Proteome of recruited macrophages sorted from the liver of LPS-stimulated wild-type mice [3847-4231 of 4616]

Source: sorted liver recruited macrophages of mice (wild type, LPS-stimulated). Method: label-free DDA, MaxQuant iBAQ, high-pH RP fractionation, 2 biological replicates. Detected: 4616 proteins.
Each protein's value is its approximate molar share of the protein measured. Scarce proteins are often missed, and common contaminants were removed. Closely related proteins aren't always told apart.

Alg13 (UDP-N-acetylglucosamine transferase subunit ALG13): 5.2 ppm, found in 1 of 2; Epb41l1 (Band 4.1-like protein 1): 5.2 ppm; Tmem62 (Transmembrane protein 62): 5.2 ppm; Lrch1 (Leucine-rich repeat and calponin homology domain-containing protein 1): 5.2 ppm; Cnot1 (CCR4-NOT transcription complex subunit 1): 5.2 ppm; Frmd4a (FERM domain-containing protein 4A): 5.2 ppm; Abcc5 (ATP-binding cassette sub-family C member 5): 5.2 ppm; Pisd (Phosphatidylserine decarboxylase proenzyme, mitochondrial): 5.2 ppm; Fmnl3 (Formin-like protein 3): 5.2 ppm.
Ctps2 (CTP synthase 2): 5.2 ppm; Wwp2 (NEDD4-like E3 ubiquitin-protein ligase WWP2): 5.1 ppm, found in 1 of 2; Clu (Clusterin): 5.1 ppm, found in 1 of 2; Brd2 (Bromodomain-containing protein 2): 5.1 ppm; Serhl (Serine hydrolase-like protein): 5.1 ppm; Lss (Lanosterol synthase): 5.1 ppm; Lrch3 (DISP complex protein LRCH3): 5.1 ppm; Actr8 (Actin-related protein 8): 5.1 ppm; Cc2d1a (Coiled-coil and C2 domain-containing protein 1A): 5.1 ppm.
Dolpp1 (Dolichyldiphosphatase 1): 5.1 ppm, found in 1 of 2; Fut8 (Alpha-(1,6)-fucosyltransferase): 5.1 ppm; Pik3c3 (Phosphatidylinositol 3-kinase catalytic subunit type 3): 5.1 ppm; Apobec1 (C->U-editing enzyme APOBEC-1): 5.1 ppm, found in 1 of 2; Hectd3 (E3 ubiquitin-protein ligase HECTD3): 5.1 ppm; Acvrl1 (Activin receptor type-1-like): 5.1 ppm; Rab11fip2/Rab11fip1 (Rab11 family-interacting protein 2): 5.1 ppm; Ikbip (Inhibitor of nuclear factor kappa-B kinase-interacting protein): 5 ppm; Mul1 (Mitochondrial ubiquitin ligase activator of NFKB 1): 5 ppm.
Cyp7b1 (Cytochrome P450 7B1): 5 ppm; Armc8 (Armadillo repeat-containing protein 8): 5 ppm; Usp16 (Ubiquitin carboxyl-terminal hydrolase 16): 5 ppm; Rnf114 (E3 ubiquitin-protein ligase RNF114): 5 ppm; Pipox (Peroxisomal sarcosine oxidase): 5 ppm; Rrp1b (Ribosomal RNA processing protein 1 homolog B): 5 ppm; Eps8 (Epidermal growth factor receptor kinase substrate 8): 5 ppm; Irf2bp2/Irf2bpl (Interferon regulatory factor 2-binding protein 2): 5 ppm; Pigb (GPI alpha-1,2-mannosyltransferase 3): 5 ppm.
Mrpl22 (Large ribosomal subunit protein uL22m): 5 ppm; Pbx1 (Pre-B-cell leukemia transcription factor 1): 5 ppm; Aak1 (AP2-associated protein kinase 1): 5 ppm; Plxdc1 (Plexin domain-containing protein 1): 5 ppm; Ptk2 (Focal adhesion kinase 1): 5 ppm; Scarf1 (Scavenger receptor class F member 1): 5 ppm; Myzap (Myocardial zonula adherens protein): 5 ppm; Sike1 (Suppressor of IKBKE 1): 5 ppm; NP_033282.1 (serine (or cysteine) proteinase inhibitor, clade B, member 9): 4.9 ppm.
Akr1c13 (Aldo-keto reductase family 1 member C13): 4.9 ppm, found in 1 of 2; Pdzk1 (Na(+)/H(+) exchange regulatory cofactor NHE-RF3): 4.9 ppm; Ints7 (Integrator complex subunit 7): 4.9 ppm; Mppe1 (Metallophosphoesterase 1): 4.9 ppm; NP_083174.2 (regulatory-associated protein of mTOR): 4.9 ppm; Alg12 (Dol-P-Man:Man(7)GlcNAc(2)-PP-Dol alpha-1,6-mannosyltransferase): 4.9 ppm; Gpr89 (Golgi pH regulator): 4.9 ppm, found in 1 of 2; Golga3 (Golgin subfamily A member 3): 4.9 ppm; Snx8 (Sorting nexin-8): 4.9 ppm.
Apeh (Acylamino-acid-releasing enzyme): 4.9 ppm; Odf2 (Outer dense fiber protein 2): 4.8 ppm; Rint1 (RAD50-interacting protein 1): 4.8 ppm; Tut7 (Terminal uridylyltransferase 7): 4.8 ppm; Atpaf2 (ATP synthase mitochondrial F1 complex assembly factor 2): 4.8 ppm, found in 1 of 2; Spryd4 (SPRY domain-containing protein 4): 4.8 ppm; Rps6ka5 (Ribosomal protein S6 kinase alpha-5): 4.8 ppm; Ubap1 (Ubiquitin-associated protein 1): 4.8 ppm; Gcc2 (GRIP and coiled-coil domain-containing protein 2): 4.8 ppm.
NP_034544.1 (huntingtin): 4.8 ppm; Hgs (Hepatocyte growth factor-regulated tyrosine kinase substrate): 4.8 ppm; Enpp6 (Glycerophosphocholine cholinephosphodiesterase ENPP6): 4.7 ppm; Slco2a1 (Solute carrier organic anion transporter family member 2A1): 4.7 ppm; Pip5k1a (Phosphatidylinositol 4-phosphate 5-kinase type-1 alpha): 4.7 ppm; Pacs1 (Phosphofurin acidic cluster sorting protein 1): 4.7 ppm; Plxna1 (Plexin-A1): 4.7 ppm; Zfr (Zinc finger RNA-binding protein): 4.7 ppm; Ptpre (Receptor-type tyrosine-protein phosphatase epsilon): 4.7 ppm.
Mcmbp (Mini-chromosome maintenance complex-binding protein): 4.7 ppm; Cdh5 (Cadherin-5): 4.6 ppm; Slc39a10 (Zinc transporter ZIP10): 4.6 ppm; Ppp1r12c (Protein phosphatase 1 regulatory subunit 12C): 4.6 ppm; Psmd10 (26S proteasome non-ATPase regulatory subunit 10): 4.6 ppm, found in 1 of 2; NP_808326.2 (ral GTPase-activating protein subunit beta): 4.6 ppm; Ggh (Gamma-glutamyl hydrolase): 4.6 ppm, found in 1 of 2; Tbl3 (Transducin beta-like protein 3): 4.6 ppm; NP_659037.2 (E3 ubiquitin-protein ligase HECTD1): 4.6 ppm.
Mblac2 (Acyl-coenzyme A thioesterase MBLAC2): 4.6 ppm, found in 1 of 2; Eif2b5 (Translation initiation factor eIF2B subunit epsilon): 4.6 ppm; Taf6 (Transcription initiation factor TFIID subunit 6): 4.6 ppm; Gxylt1 (Glucoside xylosyltransferase 1): 4.6 ppm; Vps37b (Vacuolar protein sorting-associated protein 37B): 4.6 ppm, found in 1 of 2; NP_001156417.1 (metaxin-3): 4.6 ppm; NP_766359.2 (dmX-like protein 2): 4.6 ppm, found in 1 of 2; Ugdh (UDP-glucose 6-dehydrogenase): 4.6 ppm; Hps4 (BLOC-3 complex member HPS4): 4.6 ppm.
Ddx27 (Probable ATP-dependent RNA helicase DDX27): 4.6 ppm; Notch2 (Neurogenic locus notch homolog protein 2): 4.6 ppm; Prpsap2 (Phosphoribosyl pyrophosphate synthase-associated protein 2): 4.5 ppm; Nipbl (Nipped-B-like protein): 4.5 ppm; NP_001074831.1 (transformation/transcription domain-associated protein): 4.5 ppm; Rassf5 (Ras association domain-containing protein 5): 4.5 ppm; Dnajc2 (DnaJ homolog subfamily C member 2): 4.5 ppm; Nup98 (Nuclear pore complex protein Nup98-Nup96): 4.5 ppm; Ing5 (Inhibitor of growth protein 5): 4.5 ppm.
Dera (Deoxyribose-phosphate aldolase): 4.5 ppm, found in 1 of 2; Dapk3/Dapk2 (Death-associated protein kinase 3): 4.5 ppm; Amacr (Alpha-methylacyl-CoA racemase): 4.5 ppm, found in 1 of 2; Cryzl1 (Quinone oxidoreductase-like protein 1): 4.5 ppm; Clec14a (C-type lectin domain family 14 member A): 4.5 ppm; NP_084276.2 (centriolin isoform 2): 4.5 ppm; Foxk1 (Forkhead box protein K1): 4.5 ppm; Edem3 (ER degradation-enhancing alpha-mannosidase-like protein 3): 4.5 ppm; Chordc1 (Cysteine and histidine-rich domain-containing protein 1): 4.4 ppm.
NP_001239513.1 (protein kinase C-binding protein 1 isoform 2): 4.4 ppm; Ckap5 (Cytoskeleton-associated protein 5): 4.4 ppm; Ythdf3 (YTH domain-containing family protein 3): 4.4 ppm; Fbn2 (Fibrillin-2): 4.4 ppm; NP_663550.1 (caldesmon 1): 4.3 ppm, found in 1 of 2; Akr1c6/Akr1c18/Akr1c21 (Estradiol 17 beta-dehydrogenase 5): 4.3 ppm; Dbn1 (Drebrin): 4.3 ppm; Slc7a1 (High affinity cationic amino acid transporter 1): 4.3 ppm; Tep1 (Telomerase protein component 1): 4.3 ppm.
Xpnpep3 (Xaa-Pro aminopeptidase 3): 4.3 ppm; Tars2 (Threonine--tRNA ligase, mitochondrial): 4.3 ppm; Scyl3 (Protein-associating with the carboxyl-terminal domain of ezrin): 4.3 ppm; Dock1 (Dedicator of cytokinesis protein 1): 4.3 ppm; Ampd2 (AMP deaminase 2): 4.3 ppm; Morf4l1 (Mortality factor 4-like protein 1): 4.3 ppm; Crocc (Rootletin): 4.3 ppm; NP_444319.3 (N-alpha-acetyltransferase 15, NatA auxiliary subunit): 4.3 ppm; Parp4 (Protein mono-ADP-ribosyltransferase PARP4): 4.3 ppm.
FRRS1 (Ferric-chelate reductase 1): 4.3 ppm; Kank3 (KN motif and ankyrin repeat domain-containing protein 3): 4.2 ppm; Tnip1 (TNFAIP3-interacting protein 1): 4.2 ppm; St3gal1 (CMP-N-acetylneuraminate-beta-galactosamide-alpha-2,3-sialyltransferase 1): 4.2 ppm; Ranbp3 (Ran-binding protein 3): 4.2 ppm; Qsox2 (Sulfhydryl oxidase 2): 4.2 ppm; Mtg1 (Mitochondrial ribosome-associated GTPase 1): 4.2 ppm; Acaca (Acetyl-CoA carboxylase 1): 4.2 ppm; Tubgcp3 (Gamma-tubulin complex component 3): 4.2 ppm.
Abhd2 (Monoacylglycerol lipase ABHD2): 4.2 ppm; NP_997059.1 (testin): 4.2 ppm, found in 1 of 2; NP_001074736.1 (remodeling and spacing factor 1): 4.2 ppm; Hars1 (Histidine--tRNA ligase, cytoplasmic): 4.2 ppm; Cep128 (Centrosomal protein of 128 kDa): 4.1 ppm; NP_001025107.1 (cytospin-B): 4.1 ppm; Znfx1 (NFX1-type zinc finger-containing protein 1): 4.1 ppm; Chd1 (Chromodomain-helicase-DNA-binding protein 1): 4.1 ppm; Adprh (ADP-ribosylhydrolase ARH1): 4.1 ppm.
Fam89b (Leucine repeat adapter protein 25): 4.1 ppm, found in 1 of 2; Ibtk (Inhibitor of Bruton tyrosine kinase): 4.1 ppm, found in 1 of 2; Appl2 (DCC-interacting protein 13-beta): 4.1 ppm; Coro2b (Coronin-2B): 4.1 ppm; Cdc73 (Parafibromin): 4.1 ppm; Prx (Periaxin): 4.1 ppm; Las1l (Ribosomal biogenesis protein LAS1L): 4.1 ppm; Egr2 (E3 SUMO-protein ligase EGR2): 4.1 ppm, found in 1 of 2; Apaf1 (Apoptotic protease-activating factor 1): 4 ppm.
Rspry1 (RING finger and SPRY domain-containing protein 1): 4 ppm; Gys1 (Glycogen [starch] synthase, muscle): 4 ppm; Prpf31 (U4/U6 small nuclear ribonucleoprotein Prp31): 4 ppm; Pold2 (DNA polymerase delta subunit 2): 4 ppm; Heatr5b (HEAT repeat-containing protein 5B): 4 ppm; Inf2 (Inverted formin-2): 4 ppm; NP_001171345.1 (COP9 signalosome complex subunit 1 isoform 2): 4 ppm; Trim32 (E3 ubiquitin-protein ligase TRIM32): 4 ppm; Hltf (Helicase-like transcription factor): 4 ppm.
Tmcc2 (Transmembrane and coiled-coil domains protein 2): 4 ppm; Coro2a (Coronin-2A): 4 ppm; Rbm28 (RNA-binding protein 28): 3.9 ppm; Kit (Mast/stem cell growth factor receptor Kit): 3.9 ppm; Taok1 (Serine/threonine-protein kinase TAO1): 3.9 ppm; Gpc4 (Glypican-4): 3.9 ppm, found in 1 of 2; NP_001074788.1 (protein RIC1 homolog): 3.9 ppm; Mon2 (Protein MON2 homolog): 3.9 ppm; Man2c1 (Alpha-mannosidase 2C1): 3.9 ppm.
Pigx (GPI alpha-1,4-mannosyltransferase I, stabilizing subunit): 3.9 ppm; Pomt1 (Protein O-mannosyl-transferase 1): 3.9 ppm; Dgke (Diacylglycerol kinase epsilon): 3.9 ppm; Ubxn6 (UBX domain-containing protein 6): 3.9 ppm; Tlr5 (Toll-like receptor 5): 3.9 ppm; Strn4 (Striatin-4): 3.9 ppm; Sqle (Squalene monooxygenase): 3.8 ppm; Agap1 (Arf-GAP with GTPase, ANK repeat and PH domain-containing protein 1): 3.8 ppm; Vezt (Vezatin): 3.8 ppm.
Mrps6 (Small ribosomal subunit protein bS6m): 3.8 ppm, found in 1 of 2; NP_796355.2 (conserved oligomeric Golgi complex subunit 3): 3.8 ppm; Slc30a9 (Proton-coupled zinc antiporter SLC30A9, mitochondrial): 3.8 ppm; Ppil2 (RING-type E3 ubiquitin-protein ligase PPIL2): 3.8 ppm; Plaa (Phospholipase A-2-activating protein): 3.8 ppm; Pik3c2a (Phosphatidylinositol 4-phosphate 3-kinase C2 domain-containing subunit alpha): 3.8 ppm; NP_062652.1 (protein TFG isoform 1): 3.8 ppm, found in 1 of 2; Mrpl21 (Large ribosomal subunit protein bL21m): 3.8 ppm; Herc4 (Probable E3 ubiquitin-protein ligase HERC4): 3.8 ppm.
Xpr1 (Solute carrier family 53 member 1): 3.8 ppm; Cyp2c37 (Cytochrome P450 2C37): 3.7 ppm; Cstf1 (Cleavage stimulation factor subunit 1): 3.7 ppm; Dcaf8 (DDB1- and CUL4-associated factor 8): 3.7 ppm; Pum2 (Pumilio homolog 2): 3.7 ppm, found in 1 of 2; Wdr48 (WD repeat-containing protein 48): 3.7 ppm; Fig4 (Polyphosphoinositide phosphatase): 3.7 ppm, found in 1 of 2; Prpf3 (U4/U6 small nuclear ribonucleoprotein Prp3): 3.7 ppm; Pik3r1 (Phosphatidylinositol 3-kinase regulatory subunit alpha): 3.7 ppm.
Ints1 (Integrator complex subunit 1): 3.7 ppm; Uba6 (Ubiquitin-like modifier-activating enzyme 6): 3.7 ppm; Kat7 (Histone acetyltransferase KAT7): 3.7 ppm; NP_001263394.1 (vacuolar protein sorting-associated protein 13D isoform 2): 3.7 ppm; Cul4a (Cullin-4A): 3.7 ppm; NP_001028442.2 (sodium bicarbonate cotransporter 3): 3.7 ppm; Brd7 (Bromodomain-containing protein 7): 3.7 ppm; NP_112419.3 (insulin-degrading enzyme): 3.6 ppm; Bnip2 (BCL2/adenovirus E1B 19 kDa protein-interacting protein 2): 3.6 ppm, found in 1 of 2.
Fibp (Acidic fibroblast growth factor intracellular-binding protein): 3.6 ppm; Aoc3/Aoc2 (Amine oxidase [copper-containing] 3): 3.6 ppm; NP_082470.2 (protein furry homolog-like): 3.6 ppm; Cul2 (Cullin-2): 3.6 ppm; C6 (Complement component C6): 3.6 ppm; Exosc10 (Exosome complex component 10): 3.6 ppm; Hip1r (Huntingtin-interacting protein 1-related protein): 3.6 ppm; Cask (Peripheral plasma membrane protein CASK): 3.5 ppm; Dhcr24 (Delta(24)-sterol reductase): 3.5 ppm.
Brix1 (Ribosome biogenesis protein BRX1 homolog): 3.5 ppm, found in 1 of 2; Dmgdh (Dimethylglycine dehydrogenase, mitochondrial): 3.5 ppm; Cd2bp2 (CD2 antigen cytoplasmic tail-binding protein 2): 3.5 ppm; Sec14l2 (SEC14-like protein 2): 3.5 ppm; Mlx (Max-like protein X): 3.5 ppm, found in 1 of 2; Mtmr9 (Myotubularin-related protein 9): 3.5 ppm; Cog6 (Conserved oligomeric Golgi complex subunit 6): 3.5 ppm; NP_112453.2 (tenascin-X precursor): 3.5 ppm; Gbe1 (1,4-alpha-glucan-branching enzyme): 3.5 ppm.
Sec16a (Protein transport protein Sec16A): 3.5 ppm; Rsbn1 (Lysine-specific demethylase 9): 3.5 ppm; Abcc2 (ATP-binding cassette sub-family C member 2): 3.5 ppm; Ppm1d (Protein phosphatase 1D): 3.5 ppm; NP_001107858.1 (E3 ubiquitin-protein ligase NEDD4-like isoform 1): 3.5 ppm; Mios (GATOR2 complex protein MIOS): 3.5 ppm; Nup214 (Nuclear pore complex protein Nup214): 3.4 ppm; Pak1ip1 (p21-activated protein kinase-interacting protein 1): 3.4 ppm; Mtmr7 (Phosphatidylinositol-3-phosphate phosphatase MTMR7): 3.4 ppm.
Cyp2s1 (Cytochrome P450 2S1): 3.4 ppm; Ankib1 (Ankyrin repeat and IBR domain-containing protein 1): 3.4 ppm; Gripap1 (GRIP1-associated protein 1): 3.4 ppm; Eefsec (Selenocysteine-specific elongation factor): 3.4 ppm; NP_080616.1 (processing of precursor 1 isoform 2): 3.4 ppm; Slc2a3 (Solute carrier family 2, facilitated glucose transporter member 3): 3.4 ppm; Ctbp1 (C-terminal-binding protein 1): 3.4 ppm; NP_081420.2 (rho guanine nucleotide exchange factor 12): 3.4 ppm; Ints3 (Integrator complex subunit 3): 3.4 ppm.
Eif2b2 (Translation initiation factor eIF2B subunit beta): 3.4 ppm, found in 1 of 2; NP_663582.2 (tetratricopeptide repeat protein 13 precursor): 3.4 ppm; Uhrf1 (E3 ubiquitin-protein ligase UHRF1): 3.4 ppm; Pex13 (Peroxisomal membrane protein PEX13): 3.4 ppm, found in 1 of 2; Slc9a8 (Sodium/hydrogen exchanger 8): 3.3 ppm; Ahsg (Alpha-2-HS-glycoprotein): 3.3 ppm, found in 1 of 2; Lancl2 (LanC-like protein 2): 3.3 ppm, found in 1 of 2; NP_001074903.1 (oxysterol-binding protein-related protein 7): 3.3 ppm; Brap (BRCA1-associated protein): 3.3 ppm.
Utp18 (U3 small nucleolar RNA-associated protein 18 homolog): 3.3 ppm; Scn7a (Sodium channel protein type 7 subunit alpha): 3.3 ppm; NP_035165.2 (serine/threonine-protein kinase PAK 1): 3.3 ppm; Maea (E3 ubiquitin-protein transferase MAEA): 3.3 ppm; F7 (Coagulation factor VII): 3.3 ppm, found in 1 of 2; Flcn (Folliculin): 3.3 ppm; Bach1 (Transcription regulator protein BACH1): 3.3 ppm; Guf1 (Translation factor Guf1, mitochondrial): 3.3 ppm; Tecpr1 (Tectonin beta-propeller repeat-containing protein 1): 3.3 ppm.
Cog4 (Conserved oligomeric Golgi complex subunit 4): 3.3 ppm; Anapc2 (Anaphase-promoting complex subunit 2): 3.2 ppm; Mettl1 (tRNA (guanine-N(7)-)-methyltransferase): 3.2 ppm; Pdcl3 (Phosducin-like protein 3): 3.2 ppm, found in 1 of 2; NP_001074720.1 (protein polybromo-1): 3.2 ppm; Ugt1a2 (UDP-glucuronosyltransferase 1-2): 3.2 ppm; Il17ra (Interleukin-17 receptor A): 3.2 ppm; Ipo4 (Importin-4): 3.2 ppm; Scrib (Protein scribble homolog): 3.2 ppm.
Med24 (Mediator of RNA polymerase II transcription subunit 24): 3.2 ppm; Bmf (Bcl-2-modifying factor): 3.2 ppm; NP_083909.2 (CLIP-associating protein 2 isoform a): 3.2 ppm; Glyat (Glycine N-acyltransferase): 3.2 ppm; Nolc1 (Nucleolar and coiled-body phosphoprotein 1): 3.2 ppm, found in 1 of 2; Rab20 (Ras-related protein Rab-20): 3.2 ppm, found in 1 of 2; NP_997120.1 (mannosidase, alpha, class 1C, member 1): 3.2 ppm; Xpnpep1 (Xaa-Pro aminopeptidase 1): 3.2 ppm; Cul5 (Cullin-5): 3.2 ppm.
Rrp12 (RRP12-like protein): 3.1 ppm; Eif2ak2 (Interferon-induced, double-stranded RNA-activated protein kinase): 3.1 ppm, found in 1 of 2; Mms19 (MMS19 nucleotide excision repair protein homolog): 3.1 ppm; Terf2 (Telomeric repeat-binding factor 2): 3.1 ppm; NP_084409.3 (S1 RNA-binding domain-containing protein 1): 3.1 ppm; Dus3l (tRNA-dihydrouridine(47) synthase [NAD(P)(+)]-like): 3.1 ppm; Celsr1 (Cadherin EGF LAG seven-pass G-type receptor 1): 3.1 ppm, found in 1 of 2; Ppp2r2d (Serine/threonine-protein phosphatase 2A 55 kDa regulatory subunit B delta isoform): 3.1 ppm; Prelp (Prolargin): 3.1 ppm.
Nup153 (Nuclear pore complex protein Nup153): 3.1 ppm; Hmbox1 (Homeobox-containing protein 1): 3.1 ppm; Ldlr (Low-density lipoprotein receptor): 3.1 ppm; Mgat4b (Alpha-1,3-mannosyl-glycoprotein 4-beta-N-acetylglucosaminyltransferase B): 3.1 ppm; Aarsd1 (Alanyl-tRNA editing protein Aarsd1): 3.1 ppm, found in 1 of 2; NP_080358.3 (dedicator of cytokinesis protein 7): 3.1 ppm; Tyw1 (S-adenosyl-L-methionine-dependent tRNA 4-demethylwyosine synthase TYW1): 3 ppm; NP_001074175.1 (TATA-binding protein-associated factor 172): 3 ppm; Ptpn11 (Tyrosine-protein phosphatase non-receptor type 11): 3 ppm.
Srsf9 (Serine/arginine-rich splicing factor 9): 3 ppm, found in 1 of 2; Itch (E3 ubiquitin-protein ligase Itchy): 3 ppm, found in 1 of 2; Rpusd3 (Mitochondrial mRNA pseudouridine synthase Rpusd3): 3 ppm; Bicd2 (Protein bicaudal D homolog 2): 3 ppm; Ralbp1 (RalA-binding protein 1): 3 ppm, found in 1 of 2; Tubgcp2 (Gamma-tubulin complex component 2): 3 ppm; NP_598888.1 (cytochrome P450, family 4, subfamily f, polypeptide 15): 3 ppm; Ptpn23 (Tyrosine-protein phosphatase non-receptor type 23): 3 ppm; Ctc1 (CST complex subunit CTC1): 3 ppm.
Abcb4 (Phosphatidylcholine translocator ABCB4): 3 ppm; Nelfb (Negative elongation factor B): 3 ppm; Serping1 (Plasma protease C1 inhibitor): 3 ppm; Akap12 (A-kinase anchor protein 12): 3 ppm; Afg3l1 (Mitochondrial inner membrane m-AAA protease component AFG3L1): 3 ppm; Flt4 (Vascular endothelial growth factor receptor 3): 3 ppm, found in 1 of 2; Clip1 (CAP-Gly domain-containing linker protein 1): 3 ppm; Fyb1 (FYN-binding protein 1): 3 ppm; Atp11b (Phospholipid-transporting ATPase IF): 3 ppm.
Dop1b (Protein DOP1B): 2.9 ppm; Xpo5 (Exportin-5): 2.9 ppm; Cep55 (Centrosomal protein of 55 kDa): 2.9 ppm; Heatr3 (HEAT repeat-containing protein 3): 2.9 ppm; Ppil4 (Peptidyl-prolyl cis-trans isomerase-like 4): 2.9 ppm, found in 1 of 2; Swap70 (Switch-associated protein 70): 2.9 ppm; Ddx39a (ATP-dependent RNA helicase DDX39A): 2.9 ppm; Zc3h4 (Zinc finger CCCH domain-containing protein 4): 2.9 ppm; Cdc23 (Cell division cycle protein 23 homolog): 2.9 ppm.
Toe1 (Target of EGR1 protein 1): 2.9 ppm; Dse (Dermatan-sulfate epimerase): 2.9 ppm; Kif2a (Kinesin-like protein KIF2A): 2.9 ppm; NP_663427.2 (RAS p21 protein activator 1): 2.9 ppm; Clca3a1 (Calcium-activated chloride channel regulator 3A-1): 2.9 ppm; Trim34b/Trim34a (E3 ubiquitin-protein ligase TRIM34B): 2.9 ppm; Aftph (Aftiphilin): 2.9 ppm; Larp7 (La-related protein 7): 2.8 ppm, found in 1 of 2; As3mt (Arsenite methyltransferase): 2.8 ppm, found in 1 of 2.
Rrp1 (Ribosomal RNA processing protein 1 homolog A): 2.8 ppm, found in 1 of 2; Gnptab (N-acetylglucosamine-1-phosphotransferase subunits alpha/beta): 2.8 ppm; Fbxo38 (F-box only protein 38): 2.8 ppm; Cyfip2 (Cytoplasmic FMR1-interacting protein 2): 2.8 ppm; Abca8b (ABC-type organic anion transporter ABCA8B): 2.8 ppm; Hgd (Homogentisate 1,2-dioxygenase): 2.8 ppm; Cnnm4 (Metal transporter CNNM4): 2.8 ppm; Nmral1 (NmrA-like family domain-containing protein 1): 2.8 ppm, found in 1 of 2; Ltf (Lactotransferrin): 2.8 ppm.
Vps53 (Vacuolar protein sorting-associated protein 53 homolog): 2.8 ppm; Cxxc1 (CXXC-type zinc finger protein 1): 2.8 ppm; Camk1d (Calcium/calmodulin-dependent protein kinase type 1D): 2.8 ppm; Krt7 (Keratin, type II cytoskeletal 7): 2.8 ppm, found in 1 of 2; Nsun2 (RNA cytosine C(5)-methyltransferase NSUN2): 2.8 ppm; Ppfibp1 (Liprin-beta-1): 2.8 ppm; Kank2 (KN motif and ankyrin repeat domain-containing protein 2): 2.8 ppm; NP_064347.1 (signal transducer and activator of transcription 2): 2.8 ppm, found in 1 of 2; Znf638 (Zinc finger protein 638): 2.8 ppm.
Mcub (Calcium uniporter regulatory subunit MCUb, mitochondrial): 2.8 ppm; Fuom (Fucose mutarotase): 2.7 ppm, found in 1 of 2; Fry (Protein furry homolog): 2.7 ppm; Anapc4 (Anaphase-promoting complex subunit 4): 2.7 ppm; Ppfia2 (Liprin-alpha-2): 2.7 ppm, found in 1 of 2; Xylt1 (Xylosyltransferase 1): 2.7 ppm; Stat5b/Stat5a (Signal transducer and activator of transcription 5B): 2.7 ppm; Deptor (DEP domain-containing mTOR-interacting protein): 2.7 ppm, found in 1 of 2; Dcaf13 (DDB1- and CUL4-associated factor 13): 2.7 ppm, found in 1 of 2.
Hspa14 (Heat shock 70 kDa protein 14): 2.7 ppm; Cd244 (Natural killer cell receptor 2B4): 2.7 ppm, found in 1 of 2; Adnp (Activity-dependent neuroprotector homeobox protein): 2.7 ppm; Atl1 (Atlastin-1): 2.7 ppm; Rnpc3 (RNA-binding region-containing protein 3): 2.6 ppm; Rrp9 (U3 small nucleolar RNA-interacting protein 2): 2.6 ppm; Efl1 (Elongation factor-like GTPase 1): 2.6 ppm; Nmnat1 (Nicotinamide/nicotinic acid mononucleotide adenylyltransferase 1): 2.6 ppm, found in 1 of 2; Gpatch8 (G patch domain-containing protein 8): 2.6 ppm.
Fscn1 (Fascin): 2.6 ppm, found in 1 of 2; Grk5 (G protein-coupled receptor kinase 5): 2.6 ppm, found in 1 of 2; Dis3l2 (DIS3-like exonuclease 2): 2.6 ppm; Eif2d (Eukaryotic translation initiation factor 2D): 2.6 ppm; Tfr2 (Transferrin receptor protein 2): 2.6 ppm; Exd2 (Exonuclease 3'-5' domain-containing protein 2): 2.6 ppm; Slc4a1 (Band 3 anion transport protein): 2.6 ppm; Hspa4l (Heat shock 70 kDa protein 4L): 2.6 ppm; Nt5c3b (7-methylguanosine phosphate-specific 5'-nucleotidase): 2.6 ppm, found in 1 of 2.
Ubr1 (E3 ubiquitin-protein ligase UBR1): 2.6 ppm, found in 1 of 2; Lars2 (Probable leucine--tRNA ligase, mitochondrial): 2.5 ppm; Atp10a (Phospholipid-transporting ATPase VA): 2.5 ppm; Ppa1 (Inorganic pyrophosphatase): 2.5 ppm, found in 1 of 2; Cops6 (COP9 signalosome complex subunit 6): 2.5 ppm, found in 1 of 2; Cep250 (Centrosome-associated protein CEP250): 2.5 ppm; Baiap2 (BAR/IMD domain-containing adapter protein 2): 2.5 ppm.